Title: WAPL cohesin release factor (WAPL) in Bos taurus

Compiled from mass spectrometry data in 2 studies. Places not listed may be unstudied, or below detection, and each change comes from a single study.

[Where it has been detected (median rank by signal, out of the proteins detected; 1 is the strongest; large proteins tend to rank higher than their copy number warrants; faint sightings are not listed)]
- MDBK cells  rank 1500 of 3100 (1 study)
- MDBK cells (Bos taurus with Caprine alphaherpesvirus 1)  rank 1500 of 3100 (1 study)
- testis  rank 2000 of 4400 (1 study)